Akkermansia muciniphila rpsB Small ribosomal subunit protein uS2

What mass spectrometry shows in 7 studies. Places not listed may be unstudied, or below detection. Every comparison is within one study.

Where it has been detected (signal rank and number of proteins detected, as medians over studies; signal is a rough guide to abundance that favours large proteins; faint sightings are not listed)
* cultured cells [no. 64 of 1300 (5 studies, 33 to 260)]
* feces (Mus musculus with Bacteroides caecimuris with Akkermansia muciniphila) [no. 730 of 3900 (1 study)]

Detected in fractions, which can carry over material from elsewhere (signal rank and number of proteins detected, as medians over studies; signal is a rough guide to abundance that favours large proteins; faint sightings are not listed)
* cultured cells, extracellular vesicles [no. 19 of 1200 (1 study)]

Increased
* added Akkermansia muciniphila vs Bacteroides caecimuris alone, in control mice — feces of gnotobiotic mice colonized with Bacteroides caecimuris — quantified only in wild type, +Akkermansia (n=6)
* added Akkermansia muciniphila vs Bacteroides caecimuris alone, in Hsp60-deleted mice — feces of gnotobiotic mice colonized with Bacteroides caecimuris — quantified only in Hsp60 deletion, +Akkermansia (n=6)

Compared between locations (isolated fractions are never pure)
* extracellular vesicles vs EV-free supernatant — secreted fractions of Akkermansia muciniphila culture medium — 6.5x higher (n=3)